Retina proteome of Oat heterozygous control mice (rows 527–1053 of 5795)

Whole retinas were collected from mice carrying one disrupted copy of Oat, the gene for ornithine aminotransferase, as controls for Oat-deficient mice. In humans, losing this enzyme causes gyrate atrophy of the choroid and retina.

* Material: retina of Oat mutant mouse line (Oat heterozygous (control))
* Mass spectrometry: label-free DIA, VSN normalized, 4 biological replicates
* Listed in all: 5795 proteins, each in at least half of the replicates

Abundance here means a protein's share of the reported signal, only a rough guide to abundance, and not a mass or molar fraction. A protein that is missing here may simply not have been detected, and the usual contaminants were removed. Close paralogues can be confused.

Symbol,Amount (ppm)
Acp1,390
Rbm39,390
Nucb1,390
Hacd3,390
Snrpb,390
Hadha,390
Eef1d,390
Psmb6,390
Arpc2,390
Mybbp1a,390
Top2b,390
Dlg2,380
Vps26b,380
Atp6v0a1,380
Pgm2,380
Sec31a,380
Dnm3,380
Ppme1,380
Stx3,380
Sf1,380
Tcerg1,380
Csnk2a1,380
Add1,380
Stx1b,380
Pde6b,370
Acadm,370
Nr2e3,370
Atic,370
Gmps,370
RTRAF,370
Atp1b1,370
Hnrnpc,370
Cyb5r3,370
Ccar1,370
Hdlbp,370
Ctnnb1,370
Vat1l,360
Hnrnpl,360
Snrpd3,360
Ddt,360
Psmb2,360
Blmh,360
Sae1,360
Acsl6,350
Gstm1,350
Txnl1,350
Sdhb,350
Smc1a,350
Cnot1,350
Rnh1,350
Prpf19,350
Spr,350
Ybx3,350
Cul3,350
Tars1,350
Rab14,350
Hkdc1,350
Cpsf6,350
Usp7,350
H1fx,340
Fh,340
Rtn3,340
Ass1,340
Psma4,340
Rpl3,340
Rpl24,340
Mpp2,340
Acsl1,340
Smarca4,340
Ddx21,330
Ube2k,330
Actr1a,330
Ank2,330
Atp6v1h,330
Nudc,330
Ipo7,330
Psmd12,330
H2az1,330
Psmd5,330
Erp29,330
G6pdx,330
Gpx4,330
Fabp5,330
Kars1,330
Cox5b,330
Puf60,320
Sf3b2,320
Luc7l2,320
Mars1,320
Psmd6,320
Nap1l4,320
U2surp,320
Psma2,320
Psme1,320
Ndufa13,320
Sec22b,320
Lrpprc,320
Eppk1,320
Atxn10,320
Scgn,320
Idh2,320
Mat2a,320
Rcn1,320
Nup93,320
Farsa,320
Psmb4,310
Crx,310
Nars1,310
Serpinh1,310
Gtpbp1,310
Ak1,310
Lrrc59,310
Eif3e,310
Tmx1,310
Rars1,310
Ddx3x,310
Epm2aip1,310
Sgta,310
Lancl2,310
Nrdc,310
Psmc6,310
Usp14,310
Gcn1,310
Ppp3ca,310
Rprd1b,310
Gpm6b,310
Ptpa,310
Psmd7,300
Ogdhl,300
Capza1,300
Eif3c,300
Glyr1,300
Ranbp3,300
Psmb3,300
Ide,300
Ddx6,300
Srrt,300
Fbl,300
Ckap5,300
Ddx23,300
Get3,290
Akr1b1,290
Fam98b,290
Erlin2,290
Gnb3,290
Hspa12a,290
Clasp1,290
Ndrg2,290
Sv2a,290
Eif3l,290
Ndufv1,290
Tagln2,290
Clasp2,290
Prkar1a,290
Hnrnpdl,290
Ube2l3,290
Cops4,290
Ube3a,290
Mapre1,290
Eif4h,290
Esd,290
Gapdh,290
Ktn1,280
Lrp1,280
Grk1,280
Eif4g1,280
Slc25a12,280
Atp6v1c1,280
Etfb,280
Ddx42,280
Skp1,280
Rnps1,280
Npm1,280
Impdh2,280
Eif4g2,280
Pygm,280
Ap3b2,280
Rpl8,280
Ezr,280
Arcn1,280
Fkbp1a,280
Fam169a,280
H1-1,280
Dbi,280
Smarca5,280
Pik3r2,270
Ndufa10,270
Snap91,270
Ipo5,270
Nfasc,270
Magoh,270
Kif2a,270
Adcy2,270
Dync1i2,270
Gnb1,270
Trnt1,270
Grhpr,270
Wars1,270
Rhot1,270
Rbm3,270
Atp6v1d,270
Alg2,270
Pacsin1,270
Acyp1,270
Nop56,270
Napg,270
Ap3d1,270
Hars1,270
Acaca,270
Snrpd1,260
Abca4,260
Ndufa9,260
Sec14l2,260
Sf3a1,260
Scrn1,260
Reep6,260
Gnaq,260
Syt5,260
Cbx3,260
Cnpy2,260
Apoa1,260
Rps21,260
Usp9x,260
Rps11,260
Snx3,260
Qars1,260
Nomo1,260
G3bp1,260
Eif3f,260
Rbm25,260
Ctnna1,260
Fth1,260
Slc16a1,260
Ppid,260
Sarm1,260
Alyref,260
Smarcd1,260
Rpl18a,260
Caprin1,260
Hibadh,260
Dlst,250
Gsta4,250
Pdxp,250
Sod2,250
Rtn1,250
Sec23a,250
Rab5c,250
Cap1,250
Sec24c,250
Rbbp4,250
Crk,250
Napb,250
Vcl,250
Arhgap1,250
Etf1,250
Map1a,250
Msn,250
Lrrc47,250
Acad9,250
Dido1,250
Shmt2,250
Kif5c,250
Atp6v1f,250
Srm,250
Dmxl2,250
Prmt5,250
Fen1,250
Bdh1,250
Mtrex,250
Arpc1a,240
Supt5h,240
Kdm1a,240
Dcakd,240
Lman2,240
Myo6,240
Cox7a2,240
RtcA,240
Ubtf,240
Ctnnd1,240
Camk2d,240
Pds5b,240
Gphn,240
Cttn,240
Opa1,240
Dazap1,240
Snrpa1,240
Adprh,240
Sv2b,240
Atp5me,240
Eif4a2,240
Dnmt3a,240
Cggbp1,240
Tsnax,240
Cisd1,240
Selenbp1,240
Cad,240
Rab2a,240
Psat1,240
Palm,240
Gpm6a,240
Gng2,230
Capza2,230
Qdpr,230
Nup85,230
Ola1,230
Mthfd1,230
Ppm1g,230
Rnmt,230
Mecp2,230
Myl12b,230
Cdc42,230
Asl,230
Cnn3,230
Rcc1,230
Vsnl1,230
Cyrib,230
Rdx,230
Atp6v1g1,230
Rab33b,230
Sfxn3,230
Smarcc2,230
Mxra7,230
Cadm1,230
Gucy1b1,230
Cnrip1,230
Acsl3,230
Rbm8a,230
Psmc4,230
Ndufs2,220
Luc7l3,220
Tsg101,220
Hsd17b4,220
Samm50,220
Cp,220
Hnrnpll,220
Psmd4,220
Mtpn,220
Eif3d,220
Ttll12,220
Sucla2,220
Pfdn2,220
Ndufv2,220
Gm20390,220
Syn1,220
Nherf1,220
Ppa2,220
Uqcr10,220
Mapre3,220
Rpl31,220
Eif2s2,210
Fkbp2,210
Dclk1,210
Ppp3cb,210
Hnrnpf,210
Uchl3,210
Bclaf1,210
Septin5,210
Csde1,210
Ubr5,210
Guk1,210
Bag6,210
Slc6a11,210
Rap1gds1,210
Tmed10,210
Tra2b,210
Ranbp1,210
Igsf10,210
Rab6a,210
Eps15l1,210
Ahsa1,210
Ppm1a,210
Polr2b,210
Nit2,210
Slc7a5,210
Acadvl,210
Ppp1r12b,210
Ca14,210
Glg1,210
Ncbp1,210
Ctbp1,210
Tpd52l2,210
Cops2,210
Copg2,210
Elob,210
Stt3b,200
Rdh14,200
Prom1,200
Ndufb3,200
Bcat1,200
Ptbp2,200
Znf385a,200
Ptbp1,200
Psmd8,200
Pura,200
Sncg,200
Pdcd6ip,200
Cdc37,200
Xpo5,200
Copg1,200
Ddx19b,200
Rpl9,200
Rpl19,200
Pacsin2,200
Paics,200
Ubxn1,200
Map7,200
Purb,200
Etfa,200
Xrn2,200
Mapk3,200
Plcd1,200
Clta,200
Dnmt1,200
Actl6a,200
Nup155,200
Rps24,200
Hnrnph1,200
Prdx3,200
Ubqln2,200
Fbll1,190
Arpc5,190
Tln2,190
Lsm4,190
Ube2i,190
Dad1,190
Atp4a,190
Tpm4,190
Twf1,190
Pitpna,190
Smarce1,190
Txnrd1,190
Tdrd7,190
Pak2,190
Bpnt1,190
Lsm3,190
Coro1c,190
Ndufb5,190
Ubr4,190
Prxl2a,190
Gfus,190
Unc119,190
Psmd14,190
Psmb7,190
Gsr,190
Klc1,190
Eif4g3,190
Nefl,190
Adsl,190
Snrpf,190
Pcmtd2,190
Tpt1,190
Nmral1,190
Rab5a,190
Sf3a3,190
Tpp2,190
Marcksl1,190
Samd11,190
Gsto1,190
Myo5a,190
Cadm3,190
Bzw1,190
Pdap1,180
Tpm3-rs7,180
Edc4,180
Dctn4,180
Mtdh,180
Ppp2r2a,180
Cacybp,180
Ndufb4,180
Csnk2b,180
Ran,180
Fubp3,180
Strap,180
Ranbp2,180
Dhx30,180
Padi2,180
Snx2,180
Gbe1,180
Ap1m1,180
Syngr1,180
Rpl10,180
Celf2,180
Uqcrb,180
Znf512,180
Apeh,180
Appl1,180
Lyar,180
Cdipt,180
Sptbn2,180
Ina,180
Plaa,170
Rad23b,170
Dynlrb1,170
Ppp4r2,170
Hmga1,170
Msi2,170
Fkbp8,170
Smchd1,170
Cdc42bpb,170
Pgm2l1,170
Slmap,170
Dync1li2,170
Aarsd1,170
Rps23,170
Tecpr1,170
Rbm12,170
Slc6a1,170
Glrx3,170
Tpd52,170
Atxn2l,170
Srp68,170
Galk1,170
Rac1,170
Ptpn11,170
Apoe,170
Eef1a2,170
Rpl35a,170
Cyc1,170
Hsph1,170
Dpy30,170
Sec23ip,170
Rbm10,170
Pfkp,170
Elp1,170
Dis3,170
Septin8,170
Ogt,170